== XPC interaction partners in etoposide-treated human MCF10A breast epithelial cells ==

FLAG-tagged XPC was expressed in MCF10A human breast epithelial cells, and the cells were treated with the topoisomerase II poison etoposide. Partners were purified on anti-FLAG beads and compared with purifications from cells lacking a tagged bait. XPC is the damage sensor that starts global-genome nucleotide excision repair.

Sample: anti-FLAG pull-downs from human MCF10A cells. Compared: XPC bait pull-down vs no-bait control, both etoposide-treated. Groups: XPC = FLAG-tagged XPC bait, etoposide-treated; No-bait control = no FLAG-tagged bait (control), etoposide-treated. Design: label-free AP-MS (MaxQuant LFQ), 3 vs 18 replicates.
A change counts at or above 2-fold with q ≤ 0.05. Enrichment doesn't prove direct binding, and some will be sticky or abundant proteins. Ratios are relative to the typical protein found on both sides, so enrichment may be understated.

Of 680 proteins tested, 5 were enriched.

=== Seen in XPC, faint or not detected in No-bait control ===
symbol,protein_name,replicates_detected
RAD23B,UV excision repair protein RAD23 homolog B,3/3
XPC,DNA repair protein complementing XP-C cells,3/3
CETN2,Centrin-2,3/3
RAD23A,UV excision repair protein RAD23 homolog A,3/3
CETN3,Centrin-3,3/3

The XPC partners found include RAD23B, RAD23A, centrin-2 and centrin-3. XPC with RAD23B (or RAD23A) and centrin-2 forms the damage-recognition complex of global-genome nucleotide excision repair.